== Cpt1a, Carnitine O-palmitoyltransferase 1, liver isoform in Rattus norvegicus [P32198] ==

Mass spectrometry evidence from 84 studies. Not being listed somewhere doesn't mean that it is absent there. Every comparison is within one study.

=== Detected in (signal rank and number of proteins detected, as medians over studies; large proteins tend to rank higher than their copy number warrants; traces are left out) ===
  kidney tubules  rank 400 of 5900 (1 study)
  cultured neuronal cells  rank 550 of 6300 (1 study)
  glomerulus  rank 590 of 6200 (1 study)
  Sertoli cells  rank 550 of 4400 (1 study)
  biotube graft  rank 390 of 1600 (1 study)
  right atrium  rank 770 of 5700 (1 study)
  left atrium  rank 800 of 5600 (1 study)
  heart ventricle  rank 520 of 2100 (1 study)
  left ventricle  rank 830 of 5400 (1 study)
  neurointermediate lobe of pituitary  rank 1000 of 7400 (2 studies, 760 to 1300)
  right ventricle  rank 880 of 5300 (1 study)
  kidney  rank 830 of 4000 (6 studies, 630 to 1600)
  liver  rank 720 of 3000 (14 studies, middle half 480 to 830)
  cardiomyocyte-neuron co-culture  rank 710 of 2500 (1 study)
  lateral septum  rank 930 of 3800 (1 study)
  spinal cord  rank 1100 of 5500 (4 studies, 780 to 1300)
  atrial cardiomyocytes  rank 1000 of 4400 (1 study)
  liver microtissues  rank 470 of 880 (1 study)
  heart  rank 1000 of 4000 (9 studies, middle half 950 to 1100)
  prostate  rank 1000 of 3900 (1 study)
  heart left ventricle  rank 980 of 3300 (4 studies, 590 to 1600)
  PC12 cells  rank 1100 of 3600 (1 study)
  primary hepatocytes  rank 830 of 2200 (1 study)
  nucleus accumbens  rank 1400 of 5900 (2 studies, 720 to 2100)
  colon  rank 800 of 1800 (1 study)
  ovary  rank 1000 of 2400 (1 study)
  cardiomyocytes  rank 1400 of 3500 (4 studies, 700 to 2200)
  R28 cells  rank 1600 of 4200 (1 study)
  submandibular gland  rank 1700 of 4700 (1 study)
  testis  rank 1400 of 3000 (4 studies, 1200 to 2000)
  lung  rank 1900 of 5100 (3 studies, 1500 to 1900)
  brain  rank 1500 of 3200 (5 studies, 1500 to 2800)
  INS-1 832/13 cells  rank 1700 of 3200 (1 study)
  cochlea  rank 1300 of 2000 (1 study)
  trigeminal ganglion  rank 2100 of 4800 (1 study)
  hippocampus  rank 2500 of 6800 (4 studies, 1500 to 3400)
  medial prefrontal cortex  rank 2200 of 4500 (1 study)
  bone marrow mesenchymal stromal cells  rank 3000 of 7300 (1 study)
  thymus  rank 2100 of 3800 (1 study)
  INS-1 cells  rank 2500 of 5000 (1 study)
  INS-1E cells  rank 2800 of 6300 (2 studies, 1500 to 4100)
  spleen  rank 1800 of 2600 (1 study)
  RCS cells  rank 2100 of 3400 (1 study)
  NR8383 cells  rank 2800 of 6000 (1 study)
  spermatocytes  rank 2400 of 4300 (1 study)
  frontal cortex  rank 3100 of 6700 (1 study)
  astrocytes  rank 2300 of 3700 (1 study)
  oligodendrocyte precursor cells  rank 2300 of 3400 (1 study)
  cerebral cortex  rank 2500 of 3900 (1 study)
  cerebellar white matter  rank 2800 of 4900 (1 study)
  medial amygdala  rank 2900 of 4500 (1 study)
  spermatids  rank 2900 of 4200 (1 study)
  cortical neurons  rank 3100 of 4700 (1 study)
  cerebellum molecular layer  rank 3300 of 5100 (1 study)

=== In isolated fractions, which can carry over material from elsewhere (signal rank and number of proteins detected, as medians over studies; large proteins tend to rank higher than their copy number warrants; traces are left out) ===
  liver, microsomes  rank 440 of 5400 (1 study)
  L6 myoblasts, membranes  rank 480 of 6200 (1 study)
  right ventricle, mitochondria  rank 500 of 2500 (1 study)
  INS-1E cells, membranes  rank 1900 of 9300 (1 study)

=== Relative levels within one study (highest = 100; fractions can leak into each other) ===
  liver 100, kidney 74, heart 42, testis 39, down to spleen 13
  kidney 100, testis 36, lung 23
  angiotumoroids 100, microvascular fragment spheroids 76, tumor cell spheroids 35
  fractions of INS-1E cells: membranes 100, whole 34, nucleus 20

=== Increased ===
  angiotumoroid (tumor cells plus microvascular fragments) vs tumor cell spheroid [angiotumoroids of primary rat breast tumor cells co-cultured with adipose-derived microvascular fragments in low-attachment culture vs spheroids of primary rat breast tumor cells grown in low-attachment culture]: 2.5x (n=4)
  hypoxia-ischemia with placebo vs sham surgery [right brain hemisphere of postnatal day 7 Wistar rat pups]: 1.7x (n=12)
  cryoapplication spinal cord injury site vs intact (15 h) [spinal cord of adult Sprague-Dawley rats]: 1.7x (n=2)

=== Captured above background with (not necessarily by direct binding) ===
  PDE2A2-mCherry pull-down vs mCherry alone [RFP-Trap pull-downs from neonatal rat ventricular myocytes]: 8.2x (n=3)
  PDE3A1-mCherry pull-down vs mCherry alone [RFP-Trap pull-downs from neonatal rat ventricular myocytes]: 2.6x (n=3)

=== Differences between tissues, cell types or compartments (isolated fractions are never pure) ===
  membrane fraction vs total lysate [Rattus norvegicus INS-1E cells]: 2.3x higher (n=3)
  nucleus vs total lysate [Rattus norvegicus INS-1E cells]: 1.8x lower (n=3)
  kidney vs lung [Rattus norvegicus]: 3.6x higher (n=8, technical repeats)
  tubules vs glomeruli, after ex vivo perifusion [Rattus norvegicus]: 1.9x higher (n=3)
  liver vs brain [Rattus norvegicus]: 3x higher (n=8, technical repeats)
  lung vs kidney [Rattus norvegicus]: 4.7x lower (n=4)
  testis vs liver, both fresh frozen [Rattus norvegicus]: 2.4x lower (n=4)
  testis vs kidney [Rattus norvegicus]: 2.7x lower (n=4)